# SELENOH, Selenoprotein H, Homo sapiens (entries 1 to 286 of 572)

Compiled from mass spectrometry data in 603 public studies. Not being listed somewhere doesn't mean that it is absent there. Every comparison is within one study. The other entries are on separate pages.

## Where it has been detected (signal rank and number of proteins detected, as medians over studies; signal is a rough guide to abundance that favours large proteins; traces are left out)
- mobilized peripheral blood CD34+ cells [rank 430 of 8300 (1 study)]
- MAST109 cells [rank 540 of 8700 (1 study)]
- teratoma [rank 340 of 3400 (1 study)]
- Mast97 cells [rank 620 of 8700 (1 study)]
- leukemic stem/progenitor cells [rank 650 of 7800 (1 study)]
- neurons [rank 660 of 5800 (1 study)]
- KCNR cells [rank 920 of 8700 (1 study)]
- iPSC-derived dopaminergic neurons [rank 950 of 8800 (1 study)]
- ventricular zone [rank 540 of 2600 (1 study)]
- stem cell-derived islets [rank 730 of 4700 (1 study)]
- NCI-H929 cells [rank 990 of 8500 (1 study)]
- stem cell-derived cerebral organoids [rank 810 of 5600 (1 study)]
- melanoma tumor [rank 590 of 2700 (1 study)]
- cortical plate [rank 590 of 2600 (1 study)]
- chorionic villus [rank 310 of 680 (1 study)]
- double-positive cells [rank 910 of 5800 (1 study)]
- microglia [rank 1100 of 7200 (1 study)]
- neural progenitor cells [rank 1000 of 6500 (4 studies, 640 to 3000)]
- naive T cells [rank 970 of 5400 (1 study)]
- iPSC-derived neuronal cells [rank 1200 of 7600 (1 study)]
- skin-derived mast cells [rank 900 of 4100 (1 study)]
- tumor [rank 1100 of 6200 (1 study)]
- CD4+CCR6+ T cells [rank 1000 of 5000 (1 study)]
- CD4+ T cells [rank 740 of 2700 (3 studies, 540 to 1500)]
- BEAS-2B cells [rank 710 of 2500 (1 study)]
- mammary xenograft tumor (Homo sapiens with Mus musculus) [rank 1300 of 8100 (1 study)]
- CD3+ T cells [rank 810 of 3100 (1 study)]
- hippocampal graft (Homo sapiens with Mus musculus) [rank 1300 of 7600 (1 study)]
- neural stem cells [rank 1400 of 8400 (2 studies)]
- medulloblastoma tumor [rank 1400 of 8300 (1 study)]
- B-ALL cells [rank 660 of 1800 (1 study)]
- prostate tumor orthograft (Homo sapiens with Mus musculus) [rank 840 of 3000 (1 study)]
- peripheral blood mononuclear cells [rank 1200 of 6100 (4 studies, 1000 to 1700)]
- chronic lymphocytic leukemia cells [rank 970 of 3800 (3 studies, 590 to 1300)]
- prostate cancer organoids [rank 1300 of 7100 (1 study)]
- telencephalic organoids [rank 1200 of 5900 (1 study)]
- intermediate monocytes [rank 1000 of 4100 (1 study)]
- differentiated neurons [rank 940 of 3200 (1 study)]
- AMO-1 cells [rank 1000 of 3900 (2 studies, 740 to 1400)]
- MV4-11 cells [rank 1400 of 7000 (4 studies, 1200 to 1600)]
- memory T cells [rank 1300 of 5500 (1 study)]
- gingival fibroblasts (Homo sapiens with Human alphaherpesvirus 1) [rank 1300 of 5200 (1 study)]
- cerebral organoids [rank 1400 of 6100 (7 studies, 740 to 2900)]
- thymus [rank 1000 of 3100 (1 study)]
- LP-1 cells [rank 1600 of 8100 (1 study)]
- hematopoietic stem cells [rank 1100 of 3500 (1 study)]
- medulloblastoma [rank 1600 of 7700 (2 studies, 1300 to 1900)]
- conventional CD4+ T cells [rank 1000 of 3000 (1 study)]
- AML blasts [rank 1400 of 5800 (2 studies, 990 to 1800)]
- T2 cells [rank 1300 of 4700 (1 study)]
- induced regulatory T cells [rank 1100 of 3500 (1 study)]
- lymphoma cell lines [rank 1800 of 9100 (1 study)]
- brainstem organoids [rank 1000 of 3000 (1 study)]
- hESC-derived organoids [rank 1600 of 7200 (1 study)]
- spleen [rank 1100 of 3200 (1 study)]
- CD8+ T cells [rank 940 of 2400 (2 studies, 780 to 1100)]
- Merkel cell carcinoma xenograft tumor (Homo sapiens with Mus musculus) [rank 2000 of 11000 (1 study)]
- lung tumor [rank 1600 of 6800 (2 studies, 1400 to 1800)]
- iPSC-derived midbrain progenitor cells [rank 1600 of 6700 (1 study)]
- exocrine pancreas [rank 1500 of 5800 (2 studies, 1300 to 1700)]
- trophectoderm-like cells [rank 1800 of 8600 (1 study)]
- iPSC-derived neural cells [rank 1800 of 8300 (1 study)]
- induced neurons [rank 1600 of 6700 (4 studies, 1300 to 3500)]
- naive B cells [rank 850 of 1800 (1 study)]
- induced pluripotent stem cells [rank 1700 of 7300 (18 studies, middle half 1300 to 2400)]
- bone marrow [rank 1300 of 3800 (2 studies, 820 to 1700)]
- neuroblastoma cells [rank 820 of 1600 (1 study)]
- Flp-In T-REx 293 cells [rank 1900 of 8300 (1 study)]
- exocrine pancreas parenchyma [rank 1600 of 5900 (1 study)]
- thyroid gland [rank 1100 of 2800 (2 studies, 960 to 1300)]
- tonsil [rank 1500 of 5000 (1 study)]
- T cells [rank 1400 of 4200 (6 studies, 640 to 3200)]
- brain organoids (Homo sapiens with Oropouche virus) [rank 1500 of 5200 (1 study)]
- melanoma [rank 1700 of 6100 (2 studies, 1200 to 2100)]
- colon organoids [rank 1800 of 7500 (1 study)]
- CD8+ CAR-T cells [rank 1700 of 6400 (1 study)]
- CD34+ hematopoietic stem/progenitor cells [rank 1800 of 7000 (1 study)]
- diffuse intrinsic pontine glioma cells [rank 1100 of 2600 (1 study)]
- NCI-H292 cells [rank 1700 of 6000 (1 study)]
- adipose tissue mast cells [rank 1200 of 3000 (1 study)]
- skin mast cells [rank 1200 of 2900 (1 study)]
- ovarian tumor [rank 1900 of 7300 (3 studies, 1500 to 3300)]
- imBMEP-A cells [rank 1300 of 3500 (1 study)]
- iPSC-derived cortical neurons [rank 1700 of 5500 (2 studies, 980 to 2400)]
- iPSC-derived microglia [rank 1800 of 6500 (3 studies, 1500 to 2600)]
- kidney endothelial cells [rank 2100 of 8500 (1 study)]
- Huh7 xenograft tumor (Homo sapiens with Mus musculus) [rank 1500 of 4400 (1 study)]
- SH-SY5Y cells [rank 2000 of 8000 (10 studies, middle half 1300 to 2300)]
- brain endothelial cells [rank 2100 of 8500 (1 study)]
- NCI-H660 cells [rank 2200 of 9500 (1 study)]
- regulatory T cells [rank 1300 of 3100 (1 study)]
- CD34+ bone marrow cells [rank 1500 of 4100 (1 study)]
- lung adenocarcinoma cells [rank 2000 of 7100 (2 studies, 1600 to 2300)]
- frontal lobe [rank 1300 of 3000 (1 study)]
- pancreatic islets [rank 1900 of 6900 (1 study)]
- RC-K8 cells [rank 2100 of 7800 (1 study)]
- SK-OV-3 cells [rank 1500 of 3900 (3 studies, 390 to 2100)]
- pancreatic neuroendocrine neoplasm [rank 2000 of 7000 (1 study)]
- monocytes [rank 1400 of 3400 (2 studies, 1200 to 1600)]
- iPSC-derived cardiomyocytes [rank 1900 of 6000 (7 studies, 1300 to 3000)]
- jejunal enteroids [rank 2000 of 6700 (1 study)]
- iPSC-derived podocytes [rank 1400 of 3400 (1 study)]
- H1792 cells [rank 1300 of 2900 (1 study)]
- lung endothelial cells [rank 2300 of 8500 (1 study)]
- endothelial colony forming cells [rank 2300 of 8300 (1 study)]
- iPSC-derived midbrain dopaminergic neurons [rank 2000 of 6800 (2 studies, 310 to 3800)]
- JJN-3 cells [rank 2300 of 8400 (1 study)]
- rectal cancer [rank 1600 of 4000 (1 study)]
- LPS141 cells [rank 2000 of 6600 (1 study)]
- embryonic stem cells [rank 2100 of 7100 (6 studies, 700 to 3300)]
- Jurkat cells [rank 2000 of 6500 (13 studies, middle half 1400 to 2500)]
- pancreas [rank 1500 of 3600 (6 studies, 910 to 2100)]
- liver metastasis [rank 2100 of 7000 (1 study)]
- synovial membrane [rank 2100 of 7000 (1 study)]
- OPM-2 cells [rank 2300 of 8100 (1 study)]
- iPSC-derived neurons [rank 2100 of 6900 (5 studies, 720 to 3600)]
- DKFZ-BT66 cells [rank 2000 of 5700 (1 study)]
- choroid plexus organoids [rank 2100 of 6300 (1 study)]
- pluripotent stem cell-derived neurons [rank 1700 of 4100 (1 study)]
- kidney cortex [rank 1600 of 3600 (2 studies, 360 to 2800)]
- epidermis [rank 1300 of 2600 (1 study)]
- bone marrow plasma cells [rank 1800 of 4900 (2 studies, 1300 to 2400)]
- endometrium [rank 1700 of 4000 (1 study)]
- lung [rank 2000 of 5800 (5 studies, 1300 to 3900)]
- MOLM-13 cells [rank 2100 of 6600 (2 studies, 530 to 3800)]
- SK-N-SH cells (Homo sapiens with Severe acute respiratory syndrome coronavirus 2) [rank 1800 of 4600 (1 study)]
- pancreatic stroma [rank 1900 of 5300 (1 study)]
- coronary artery endothelial cells [rank 1800 of 4800 (2 studies, 1500 to 2200)]
- neuroepithelial stem cells [rank 1500 of 3200 (1 study)]
- hepatic progenitor cells [rank 1600 of 3400 (1 study)]
- testis [rank 2100 of 5700 (1 study)]
- IMR-90 cells [rank 2400 of 7500 (1 study)]
- lentoid bodies [rank 2500 of 8700 (1 study)]
- iPSC-derived cardiomyocyte differentiation culture [rank 1800 of 4400 (1 study)]
- cortical organoids [rank 1900 of 4900 (3 studies, 1800 to 2500)]
- breast [rank 2200 of 6600 (2 studies, 1100 to 3400)]
- ChiPS4 cells [rank 1700 of 3900 (1 study)]
- HUVEC [rank 2400 of 7500 (4 studies, 2100 to 4000)]
- ovarian carcinoma [rank 1900 of 4400 (1 study)]
- umbilical vein endothelial cells [rank 2100 of 5900 (3 studies, 2000 to 2700)]
- breast tumor [rank 1900 of 4400 (6 studies, 1200 to 2000)]
- pancreatic ductal adenocarcinoma xenograft (Homo sapiens with Mus musculus) [rank 1500 of 2800 (1 study)]
- peripheral blood leukocytes [rank 1800 of 4100 (1 study)]
- neural stem cell spheroids [rank 1400 of 2600 (1 study)]
- Burkitt lymphoma tumor [rank 2000 of 4900 (1 study)]
- umbilical cord blood [rank 1300 of 2200 (1 study)]
- oral squamous cell carcinoma [rank 1900 of 4600 (1 study)]
- Kasumi-1 cells [rank 1900 of 4200 (1 study)]
- liver endothelial cells [rank 2700 of 8400 (1 study)]
- OKF6/TERT1 cells [rank 1900 of 4100 (1 study)]
- EBC-1 cells [rank 2400 of 7100 (1 study)]
- peripheral blood leukemia cells [rank 2200 of 5600 (3 studies, 2200 to 2400)]
- Ramos cells [rank 2400 of 6700 (2 studies, 2000 to 2800)]
- cardiac endothelial cells [rank 2700 of 8400 (1 study)]
- HAP1 cells [rank 2500 of 7100 (8 studies, middle half 2300 to 3000)]
- kidney organoids [rank 1800 of 3800 (2 studies, 1200 to 2400)]
- esophagus [rank 2000 of 4600 (4 studies, 1400 to 2800)]
- SU-DIPGXIII cells [rank 1500 of 2600 (1 study)]
- colon [rank 2000 of 4400 (5 studies, 1000 to 2300)]
- LGG275 astrocytoma cells [rank 2200 of 5300 (1 study)]
- RPTEC/TERT1 cells [rank 1900 of 4000 (1 study)]
- aortic endothelial cells [rank 2300 of 6100 (2 studies, 2100 to 2600)]
- MOLT-4 cells [rank 2300 of 6100 (1 study)]
- dermal microvascular endothelial cells [rank 2400 of 6500 (1 study)]
- KG-1a cells [rank 2400 of 6000 (1 study)]
- LS180 cells [rank 3200 of 11000 (1 study)]
- THP-1 cells [rank 2200 of 4800 (13 studies, middle half 1200 to 3200)]
- Purkinje cells [rank 1800 of 3400 (1 study)]
- AML cells [rank 2400 of 5800 (4 studies, 700 to 2800)]
- OCI-Ly1 cells [rank 2800 of 7900 (1 study)]
- nasal mucosa [rank 2000 of 4000 (1 study)]
- THP-1 macrophages [rank 2300 of 5500 (7 studies, 1800 to 4000)]
- B cells [rank 2100 of 4400 (2 studies, 760 to 3400)]
- Huh7 cells [rank 2800 of 7800 (6 studies, 2100 to 5500)]
- MDA-MB-468 cells [rank 2500 of 6200 (4 studies, 1800 to 2800)]
- SW480 cells [rank 2800 of 7900 (5 studies, 1000 to 4200)]
- MCF7 and T47D cells [rank 2700 of 7400 (1 study)]
- K562 cells [rank 2600 of 6900 (15 studies, middle half 2000 to 3100)]
- skin tumor [rank 2600 of 6500 (1 study)]
- Hs 578T cells [rank 2400 of 5800 (1 study)]
- pancreatic β-like cell spheroids [rank 1600 of 2400 (1 study)]
- BJ-5ta cells [rank 2600 of 6400 (1 study)]
- myotubes [rank 2200 of 4800 (1 study)]
- HEL cells [rank 2400 of 5500 (1 study)]
- kidney tubules [rank 2300 of 5000 (1 study)]
- ACH-3P cells [rank 1700 of 2600 (1 study)]
- blood outgrowth endothelial cells [rank 3000 of 8300 (1 study)]
- HMy2.C1R cells [rank 2900 of 7700 (1 study)]
- pluripotent stem cells [rank 2500 of 5600 (1 study)]
- brain microvascular endothelial cells [rank 2300 of 4900 (5 studies, 2000 to 3800)]
- jejunal enterocytes [rank 2600 of 6200 (1 study)]
- SK-N-BE(2) cells [rank 2900 of 7600 (1 study)]
- colorectal adenoma [rank 2400 of 5200 (2 studies, 2300 to 2400)]
- MM6 cells [rank 2600 of 5900 (1 study)]
- head and neck squamous cell carcinoma tumor [rank 3200 of 9200 (1 study)]
- OCI cells [rank 1800 of 2900 (1 study)]
- brain [rank 2400 of 5100 (3 studies, 2300 to 3200)]
- high-grade glioma [rank 1600 of 2300 (1 study)]
- A375 cells [rank 2700 of 6400 (8 studies, middle half 2400 to 3300)]
- U2OS cells [rank 2900 of 7600 (5 studies, 2300 to 5300)]
- A375R cells [rank 2500 of 5600 (1 study)]
- U937 cells [rank 2500 of 5400 (6 studies, 1200 to 3100)]
- cultured breast cell line [rank 2800 of 6900 (1 study)]
- glioma stem cells [rank 3200 of 8500 (2 studies, 2000 to 4300)]
- retinal pigment epithelium [rank 2900 of 7100 (1 study)]
- peripheral blood AML blasts [rank 2500 of 5500 (1 study)]
- SIG-M5 cells [rank 2600 of 5800 (1 study)]
- aortic smooth muscle cells [rank 2500 of 5300 (1 study)]
- skin fibroblasts [rank 2600 of 5700 (3 studies, 1900 to 2900)]
- A1847 cells [rank 2300 of 4400 (1 study)]
- OCI-AML2 cells [rank 2500 of 5200 (2 studies, 1700 to 3300)]
- cerebral cortex [rank 2100 of 3800 (2 studies, 560 to 3700)]
- vertebra [rank 2600 of 5700 (1 study)]
- cardiac organoids [rank 2500 of 5200 (2 studies, 2400 to 2700)]
- stem cell-derived cardiomyocyte aggregates [rank 2200 of 4000 (1 study)]
- iPS cells [rank 2200 of 3800 (4 studies, 1800 to 2600)]
- JeKo-1 cells [rank 2600 of 5500 (1 study)]
- cerebellum [rank 2200 of 3700 (2 studies, 1700 to 2600)]
- Ewing sarcoma xenograft tumors (Homo sapiens with Mus musculus) [rank 2600 of 5600 (1 study)]
- SCC-25 cells [rank 2000 of 3300 (1 study)]
- PL-21 cells [rank 2700 of 5700 (1 study)]
- activated CD4+ T cells [rank 2100 of 3400 (1 study)]
- acute myeloid leukemia cells [rank 2300 of 4300 (1 study)]
- A431 cells [rank 2800 of 6200 (2 studies, 1400 to 4200)]
- midbrain organoids [rank 2900 of 6300 (1 study)]
- THP-1 cells (Homo sapiens with Mycobacterium marinum) [rank 2000 of 3100 (1 study)]
- colorectal tumor [rank 3600 of 10000 (1 study)]
- neutrophils [rank 2200 of 3800 (2 studies, 1200 to 3300)]
- DKFZ-BT40 cells [rank 2800 of 5600 (1 study)]
- skin [rank 2400 of 4300 (4 studies, 1900 to 3400)]
- patient-derived glioblastoma cells [rank 2300 of 4100 (1 study)]
- WM239A cells [rank 3100 of 7200 (1 study)]
- CD8+ T cell clones [rank 2000 of 2800 (1 study)]
- liver sinusoidal endothelial cells [rank 3100 of 6800 (1 study)]
- HSMM-C3 cells [rank 2400 of 4100 (1 study)]
- transplanted colon organoids [rank 3100 of 6700 (1 study)]
- mesenchymal stem cells [rank 3100 of 6900 (2 studies, 2300 to 4000)]
- 143B cells [rank 2600 of 4500 (1 study)]
- astrocytes (Homo sapiens with Human immunodeficiency virus 1 with Severe acute respiratory syndrome coronavirus 2) [rank 2900 of 5600 (1 study)]
- SKM-1 cells [rank 3000 of 6000 (1 study)]
- vertebra bone marrow [rank 2900 of 5400 (1 study)]
- HL-60 cells [rank 2800 of 5400 (3 studies, 780 to 2800)]
- kidney tubulointerstitium [rank 3200 of 6800 (1 study)]
- LM2 cells [rank 3300 of 7400 (1 study)]
- U1 cells (Homo sapiens with Human immunodeficiency virus 1) [rank 3100 of 6400 (1 study)]
- KBM-7 cells [rank 3400 of 7500 (1 study)]
- pancreatic duct-like organoids [rank 2500 of 4200 (1 study)]
- SW620 cells [rank 3300 of 7200 (2 studies, 2300 to 4300)]
- craniopharyngioma [rank 2900 of 5300 (1 study)]
- iPSC-derived astrocytes (Homo sapiens with JC polyomavirus) [rank 3500 of 7600 (1 study)]
- H460 cells [rank 3200 of 6500 (1 study)]
- embryoid bodies [rank 3400 of 7200 (1 study)]
- iPSC-derived myoblasts [rank 3000 of 5700 (1 study)]
- A2780 cells [rank 3500 of 7600 (2 studies, 3200 to 3700)]
- GSC456 glioblastoma stem cells [rank 3400 of 7000 (1 study)]
- bile duct [rank 2700 of 4600 (1 study)]
- differentiated neural progenitor cells [rank 3100 of 5900 (1 study)]
- mammary epithelial and breast cancer cell lines [rank 2600 of 4300 (1 study)]
- fibroblasts [rank 3200 of 6100 (2 studies, 1500 to 4800)]
- HEK293 Flp-In cells [rank 3700 of 8400 (1 study)]
- PC-3 cells [rank 3200 of 6400 (2 studies, 3200 to 3300)]
- MIA PaCa-2 cells [rank 3100 of 5600 (2 studies, 2700 to 3400)]
- MM.1S cells [rank 3400 of 6900 (4 studies, 2000 to 4100)]
- colorectal cancer organoids [rank 3300 of 6400 (1 study)]
- prostate cancer cells [rank 4000 of 9600 (1 study)]
- Mono-Mac-6 cells [rank 3200 of 6000 (1 study)]
- OCI-AML3 cells [rank 3000 of 5200 (2 studies, 2300 to 3600)]
- cancer-associated fibroblasts [rank 3400 of 6700 (2 studies, 3000 to 3800)]
- macrophages [rank 2600 of 3900 (1 study)]
- NT2-D1 cells [rank 2900 of 4800 (1 study)]
- N/TERT-1 keratinocytes [rank 3400 of 6900 (1 study)]
- A549 cells (Homo sapiens with Influenza A virus) [rank 3900 of 8800 (2 studies, 3300 to 4400)]
- gastric cancer cell lines [rank 3600 of 7500 (1 study)]
- TEX cells [rank 3400 of 6800 (1 study)]
- astrocytes (Homo sapiens with Severe acute respiratory syndrome coronavirus 2) [rank 3100 of 5600 (1 study)]
- SET-2 cells [rank 3200 of 5900 (1 study)]
- RH36 cells [rank 2700 of 4300 (1 study)]
- LNCaP cells [rank 3400 of 6400 (4 studies, 1600 to 4700)]
- iPSC-derived astrocytes [rank 3500 of 6800 (4 studies, 2100 to 3900)]
- HBEC3-KT cells [rank 2900 of 4600 (1 study)]
- pancreatic tumor [rank 3800 of 8200 (2 studies, 3500 to 4200)]
- endothelial cells [rank 2800 of 4300 (1 study)]
- blood neutrophils [rank 2700 of 4100 (5 studies, 1800 to 3400)]
- MCF10A cells [rank 3600 of 7200 (5 studies, 2500 to 4000)]
- TT cells [rank 3900 of 8100 (1 study)]
- MEG-01 cells [rank 3700 of 7300 (2 studies, 2400 to 4900)]